At1g48460 (Uncharacterized protein) in Arabidopsis thaliana

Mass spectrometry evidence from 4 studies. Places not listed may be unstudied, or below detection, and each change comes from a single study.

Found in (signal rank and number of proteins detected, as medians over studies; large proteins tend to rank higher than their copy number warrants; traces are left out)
- seed — #3100 of 7800 (1 study)
- seedling — #2800 of 4100 (2 studies, 2600 to 3000)

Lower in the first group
- Arabidopsis thaliana Col-0 plants | carbon starvation vs control with carbon | 1.5-fold (n=4)
- Arabidopsis thaliana Col-0 plants | nitrogen starvation vs control with nitrogen | 1.8-fold (n=4)
- Arabidopsis thaliana plants | nitrogen starvation vs control with nitrogen, in atg5 knockout | 1.6-fold (n=4)
- Arabidopsis thaliana plants | carbon starvation vs control with carbon, in atg7 knockout | 1.6-fold (n=4); this study has 3 more such comparisons